# Sar1b (Small COPII coat GTPase SAR1B) in Rattus norvegicus [Q5HZY2]

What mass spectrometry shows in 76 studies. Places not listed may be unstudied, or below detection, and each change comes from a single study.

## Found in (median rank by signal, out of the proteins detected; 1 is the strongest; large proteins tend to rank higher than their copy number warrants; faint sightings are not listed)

skeletal muscle — rank 210 of 2600 (2 studies, 180 to 250)
INS-1 832/13 cells — rank 320 of 3200 (1 study)
NR8383 cells — rank 470 of 6000 (1 study)
bone marrow mesenchymal stromal cells — rank 540 of 7300 (1 study)
muscle — rank 250 of 1400 (1 study)
primitive heart tube — rank 590 of 7100 (1 study)
liver — rank 410 of 3000 (14 studies, middle half 380 to 600)
kidney tubules — rank 580 of 5900 (1 study)
heart primordium — rank 660 of 7200 (1 study)
atrial cardiomyocytes — rank 540 of 4400 (1 study)
submandibular gland — rank 580 of 4700 (1 study)
lung — rank 650 of 5100 (3 studies, 270 to 1200)
primary hepatocytes — rank 440 of 2200 (1 study)
astrocytes — rank 580 of 3700 (1 study)
gastrocnemius muscle — rank 200 of 400 (1 study)
spinal cord — rank 820 of 5500 (4 studies, 350 to 1000)
heart — rank 800 of 4200 (9 studies, middle half 740 to 930)
glomerulus — rank 980 of 6200 (1 study)
tibialis anterior muscle — rank 340 of 640 (1 study)
testis — rank 740 of 3000 (4 studies, 600 to 1100)
kidney — rank 900 of 4000 (6 studies, 680 to 1400)
INS-1E cells — rank 1500 of 10000 (1 study)
cultured neuronal cells — rank 1200 of 6300 (1 study)
spleen — rank 830 of 2600 (1 study)
heart left ventricle — rank 1000 of 3300 (4 studies, 620 to 2300)
heart ventricle — rank 850 of 2100 (1 study)
right ventricle — rank 1100 of 3200 (2 studies, 650 to 1500)
brain — rank 1100 of 3300 (7 studies, 760 to 1800)
PC12 cells — rank 1100 of 3600 (3 studies, 740 to 2200)
plantaris muscle — rank 680 of 1100 (1 study)
INS-1 cells — rank 1400 of 4600 (1 study)
cardiomyocytes — rank 1300 of 4000 (3 studies, 1200 to 2300)
lateral septum — rank 1400 of 3800 (1 study)
left ventricle — rank 1700 of 5400 (1 study)
cochlea — rank 1000 of 2000 (1 study)
cardiac fibroblasts — rank 1200 of 2800 (1 study)
ovary — rank 1200 of 2400 (1 study)
hippocampus — rank 2200 of 5600 (5 studies, 1500 to 4100)
frontal cortex — rank 2300 of 5800 (2 studies, 230 to 4400)
left atrium — rank 2400 of 5600 (1 study)
right atrium — rank 2500 of 5700 (1 study)
thymus — rank 2200 of 3800 (1 study)
cortical neurons — rank 2400 of 4700 (1 study)
trigeminal ganglion — rank 2500 of 4800 (1 study)
RCS cells — rank 2200 of 3400 (1 study)
spermatids — rank 2800 of 4200 (1 study)
medial amygdala — rank 3000 of 4500 (1 study)
spermatocytes — rank 3000 of 4300 (1 study)
Sertoli cells — rank 3100 of 4400 (1 study)
neurointermediate lobe of pituitary — rank 4500 of 7400 (2 studies, 4400 to 4600)

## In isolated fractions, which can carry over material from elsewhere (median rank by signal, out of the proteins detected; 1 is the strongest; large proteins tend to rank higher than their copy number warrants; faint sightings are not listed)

liver, microsomes — rank 470 of 5400 (1 study)

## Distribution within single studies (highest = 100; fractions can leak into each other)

right ventricle 100, left ventricle 61, right atrium 36, left atrium 34
skeletal muscle 100, liver 68, testis 18, kidney 18, down to spleen 9
skeletal muscle 100, kidney 21, testis 16, lung 14
liver 100, kidney 46, testis 45, brain 39
fractions of INS-1E cells: whole 100, cytoplasm 62, nucleus 20, membranes 16

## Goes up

hearts of young Sprague-Dawley rats, males and females pooled; doxorubicin vs saline: 1.5x (n=6)
rat PC12 cells (total cell lysate); ATG5 knockout vs wild type: 2x (n=3)

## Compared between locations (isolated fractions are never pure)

Rattus norvegicus; brain vs liver: 2.5x lower (n=3)
Rattus norvegicus INS-1E cells; cytoplasm vs total lysate: 2.1x lower (n=3)
Rattus norvegicus INS-1E cells; membrane fraction vs total lysate: 7.6x lower (n=3)
Rattus norvegicus INS-1E cells; nucleus vs total lysate: 4x lower (n=3)
Rattus norvegicus; kidney vs liver: 2.3x lower (n=3)
Rattus norvegicus; tubules vs glomeruli, after ex vivo perifusion: 2.8x higher (n=3)
heart tissue of rats; left atrium vs left ventricle: 1.8x lower (n=3)
Rattus norvegicus; liver vs brain: 4x higher (n=8, technical repeats)
Rattus norvegicus; lung vs kidney: 1.7x lower (n=4)
heart tissue of rats; right atrium vs right ventricle: 2.8x lower (n=3)
Rattus norvegicus; skeletal muscle vs heart: 8.9x higher (n=8, technical repeats)
Rattus norvegicus; leg muscle vs kidney: 5.1x higher (n=4)
Rattus norvegicus; testis vs liver, both fresh frozen: 4.1x lower (n=4)
Rattus norvegicus; testis vs liver: 1.8x lower (n=3)